IGHV1-18 – Immunoglobulin heavy variable 1-18, Homo sapiens [A0A0C4DH31]

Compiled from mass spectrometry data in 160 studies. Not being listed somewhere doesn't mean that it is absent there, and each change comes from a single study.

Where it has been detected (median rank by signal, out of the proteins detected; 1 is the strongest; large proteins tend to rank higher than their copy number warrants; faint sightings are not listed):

* saliva — rank 120 of 740 (5 studies, 76 to 350)
* surgical drain fluid — rank 190 of 1700 (1 study)
* seroma fluid — rank 86 of 210 (1 study)
* blood plasma (Homo sapiens with Severe acute respiratory syndrome coronavirus 2) — rank 110 of 290 (1 study)
* ovary — rank 310 of 2300 (1 study)
* dermal interstitial fluid — rank 160 of 480 (1 study)
* aortic valve — rank 490 of 3800 (1 study)
* amniotic fluid — rank 330 of 1700 (2 studies, 320 to 350)
* saliva (microbial community with Homo sapiens) — rank 280 of 1100 (1 study)
* urine — rank 370 of 2000 (5 studies, 140 to 410)
* bronchoalveolar lavage fluid — rank 360 of 1800 (3 studies, 330 to 1200)
* follicular fluid — rank 260 of 980 (1 study)
* blood — rank 260 of 950 (1 study)
* blood serum — rank 170 of 360 (19 studies, middle half 140 to 220)
* sonicate fluid — rank 390 of 1900 (2 studies, 140 to 640)
* drain fluid — rank 350 of 1500 (1 study)
* synovial fluid — rank 210 of 490 (1 study)
* blood plasma — rank 180 of 370 (49 studies, middle half 150 to 220)
* cerebrospinal fluid — rank 310 of 900 (12 studies, middle half 240 to 430)
* aqueous humor — rank 350 of 1100 (3 studies, 220 to 600)
* gingival crevicular fluid — rank 320 of 880 (1 study)
* wound fluid — rank 320 of 750 (1 study)
* vitreous humor — rank 270 of 540 (1 study)
* tear fluid — rank 580 of 2400 (7 studies, 56 to 1600)
* appendix — rank 620 of 2000 (1 study)
* feces — rank 350 of 610 (1 study)
* feces (microbial community with Homo sapiens) — rank 590 of 1600 (1 study)
* lymph node — rank 660 of 2000 (1 study)
* seminal vesicle — rank 670 of 1800 (1 study)
* bronchoalveolar lavage fluid (Homo sapiens with Severe acute respiratory syndrome coronavirus 2) — rank 420 of 720 (1 study)
* colorectal tumor — rank 1700 of 10000 (1 study)
* myocardium — rank 1300 of 6000 (1 study)
* liver metastasis — rank 1500 of 7000 (1 study)
* tonsil — rank 880 of 2200 (1 study)
* tear fluid and conjunctival cells — rank 650 of 1100 (1 study)
* tumor interstitial fluid — rank 970 of 2200 (1 study)
* spleen — rank 1200 of 3200 (1 study)
* left ventricle myocardium — rank 1100 of 2800 (1 study)
* epithelium overlying fibroblastic foci — rank 1100 of 2500 (1 study)
* placenta — rank 1100 of 2500 (1 study)
* anus — rank 1100 of 2600 (1 study)
* breast — rank 780 of 1200 (1 study)
* prostate — rank 1200 of 2500 (1 study)
* thyroid — rank 1100 of 2000 (2 studies, 970 to 1200)
* skull — rank 1400 of 3300 (1 study)
* fibroblastic foci — rank 1300 of 2700 (1 study)
* colon mucosa — rank 1700 of 4900 (1 study)
* colon — rank 1500 of 3400 (2 studies, 880 to 2100)
* thoracic aorta — rank 2300 of 6800 (1 study)
* skin — rank 1700 of 3800 (2 studies, 1100 to 2300)
* honeycomb cyst airway — rank 1800 of 3500 (1 study)
* lung — rank 2600 of 5600 (4 studies, 1300 to 4200)
* anterior lens capsule — rank 2600 of 5500 (1 study)
* adrenal gland — rank 2200 of 3600 (1 study)
* carotid atherosclerotic plaque — rank 2600 of 4400 (1 study)
* nasal mucosa — rank 2500 of 4000 (1 study)
* right atrium — rank 3000 of 5200 (1 study)
* kidney tubulointerstitium — rank 3400 of 6800 (1 study)
* tumor — rank 3500 of 6200 (1 study)
* oral squamous cell carcinoma — rank 3000 of 4600 (1 study)
* left ventricle — rank 3700 of 6700 (2 studies, 2900 to 4600)
* skeletal muscle — rank 3300 of 5100 (1 study)
* lung tumor — rank 3800 of 6600 (2 studies, 3500 to 4200)
* melanoma — rank 4900 of 7300 (1 study)

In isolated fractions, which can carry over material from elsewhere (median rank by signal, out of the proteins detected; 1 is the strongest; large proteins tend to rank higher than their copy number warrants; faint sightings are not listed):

* kidney machine perfusate, depleted of abundant proteins — rank 130 of 600 (1 study)
* blood plasma, extracellular vesicles — rank 150 of 740 (3 studies, 130 to 210)
* saliva, extracellular vesicles — rank 170 of 660 (1 study)
* blood plasma, depleted of abundant proteins — rank 300 of 2200 (5 studies, 130 to 560)
* bone marrow, extracellular vesicles — rank 200 of 950 (1 study)

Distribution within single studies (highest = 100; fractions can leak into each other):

* fractions of blood plasma: whole 100, extracellular vesicles 19

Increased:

* 12 months of age vs 3 months of age [serum from infants in a mother-infant cohort]: 1.6× (n=22)
* autoimmune hepatitis vs metabolic dysfunction-associated steatotic liver disease [liver tissue of adults]: 2.1× (n=15)
* Crohn's disease vs healthy controls [urine of human adults]: 3× (n=50)
* reconditioning with whole blood vs decellularized [tissue-engineered human veins]: 6.8× (n=15)

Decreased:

* 7 days storage vs immediate processing, citrate tube [large extracellular vesicles isolated from blood plasma of healthy adults]: quantified only in Citrate 0 d (n=3)
* primary colorectal carcinoma vs normal adjacent mucosa [colon tissue of patients with metastatic colorectal cancer]: 4.2× (n=4)
* classical Hodgkin lymphoma cells vs small lymphocytic lymphoma cells [laser-microdissected cells from FFPE lymph node tissue of a patient with composite lymphoma]: 6.2× (n=4, technical repeats)
* postoperative leakage vs no leakage, day 3 after surgery [postoperative abdominal drain fluid from patients after pancreatic surgery]: 2× (n=14)

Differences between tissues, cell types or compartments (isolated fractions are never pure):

* red blood cells vs dermal interstitial fluid [Homo sapiens]: 30× lower (n=5)